## Grb10, Growth factor receptor-bound protein 10, Rattus norvegicus

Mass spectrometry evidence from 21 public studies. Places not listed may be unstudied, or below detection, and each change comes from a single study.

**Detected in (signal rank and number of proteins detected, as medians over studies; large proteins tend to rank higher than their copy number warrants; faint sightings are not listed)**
primitive heart tube [#360 of 7100 (1 study)]
heart primordium [#550 of 7200 (1 study)]
kidney tubules [#1700 of 5900 (1 study)]
cardiac fibroblasts [#1400 of 2800 (1 study)]
cardiomyocytes [#1800 of 4200 (2 studies, 1500 to 2100)]
bone marrow mesenchymal stromal cells [#2600 of 7300 (1 study)]
lateral septum [#2100 of 3800 (1 study)]
glomerulus [#2900 of 6200 (1 study)]
atrial cardiomyocytes [#2500 of 4400 (1 study)]
frontal cortex [#3200 of 6700 (1 study)]
spinal cord [#3400 of 6200 (3 studies, 1400 to 3800)]
nucleus accumbens [#4000 of 5900 (2 studies, 2900 to 5000)]
heart [#4500 of 6700 (1 study)]
hippocampus [#5000 of 8000 (3 studies, 3500 to 5900)]
neurointermediate lobe of pituitary [#5000 of 7800 (1 study)]

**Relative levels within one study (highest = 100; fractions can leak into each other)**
tumor cell spheroids 100, angiotumoroids 39, microvascular fragment spheroids 30

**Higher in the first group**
neonatal rat ventricular myocytes in culture | Tbx18 transduction vs GFP transduction | 1.4x (n=5)

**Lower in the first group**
angiotumoroids of primary rat breast tumor cells co-cultured with adipose-derived microvascular fragments in low-attachment culture vs spheroids of primary rat breast tumor cells grown in low-attachment culture | angiotumoroid (tumor cells plus microvascular fragments) vs tumor cell spheroid | 2.5x (n=4)
spinal cord of adult Sprague-Dawley rats | cryoapplication spinal cord injury site vs intact (15 h) | 1.9x (n=2)

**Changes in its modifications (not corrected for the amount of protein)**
S479 phosphorylation (P0CE43): epitrochlearis muscle of 22-month-old female rats | insulin vs basal, ad libitum diet | 2.4x higher (n=6)
S481 phosphorylation (P0CE43): epitrochlearis muscle of 22-month-old female rats | insulin vs basal, ad libitum diet | 2.4x higher (n=6)
S490 phosphorylation (P0CE43): epitrochlearis muscle of 22-month-old female rats | insulin vs basal, ad libitum diet | 2.5x higher (n=6)